Title: LOC100500530 Mitochondrial import inner membrane translocase subunit in Glycine max

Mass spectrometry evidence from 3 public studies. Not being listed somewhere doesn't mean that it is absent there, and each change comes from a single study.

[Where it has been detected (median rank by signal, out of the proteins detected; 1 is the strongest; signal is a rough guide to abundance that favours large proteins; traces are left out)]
root [no. 1700 of 5500 (1 study)]
alternative protein food [no. 2100 of 4300 (1 study)]
leaf [no. 2800 of 7200 (1 study)]